Os02g0146600, Eukaryotic initiation factor 4A-3, Oryza sativa

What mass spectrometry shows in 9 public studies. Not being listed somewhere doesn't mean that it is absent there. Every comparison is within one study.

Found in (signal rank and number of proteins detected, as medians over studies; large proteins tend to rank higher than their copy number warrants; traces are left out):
- seed | no. 44 of 6000 (1 study)
- anther | no. 70 of 1600 (1 study)
- leaf (Oryza sativa with Magnaporthe oryzae) | no. 91 of 2300 (1 study)
- leaf | no. 140 of 4500 (6 studies, 15 to 320)
- shoot | no. 910 of 4300 (1 study)
- leaf (Oryza sativa with Schizotetranychus oryzae) | no. 320 of 510 (1 study)
- shoot (Oryza sativa with Rhizoctonia solani) | no. 940 of 4300 (1 study)
- seedling | no. 2000 of 4200 (1 study)